# Homo sapiens Deoxyribonuclease-2-alpha (C0LQF2)

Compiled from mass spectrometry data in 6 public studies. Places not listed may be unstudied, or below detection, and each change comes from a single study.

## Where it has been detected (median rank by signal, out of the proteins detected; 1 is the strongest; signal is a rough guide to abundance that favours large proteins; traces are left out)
* coronary artery smooth muscle cells	no. 1500 of 3600 (2 studies, 1200 to 1900)
* breast	no. 3300 of 7300 (1 study)
* T24 cells	no. 2900 of 5700 (1 study)

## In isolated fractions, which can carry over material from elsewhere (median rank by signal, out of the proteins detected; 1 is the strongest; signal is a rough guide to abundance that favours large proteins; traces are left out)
* HaCaT cells, culture medium	no. 240 of 1100 (1 study)
* A431 cells, culture medium	no. 260 of 1100 (1 study)

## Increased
* triple-negative breast tumor vs matched adjacent non-tumor tissue [surgically resected breast tissue from patients with triple-negative breast cancer]: 2.3-fold (n=9)

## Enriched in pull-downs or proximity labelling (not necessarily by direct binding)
* N3pSof probe (200 µM) vs DMSO [probe-labelled protein enrichments from human HEK293T cells]: 2.6-fold (n=4)
* proN6pA probe (100 µM) vs DMSO [probe-labelled protein enrichments from human HEK293T cells]: 19-fold (n=4)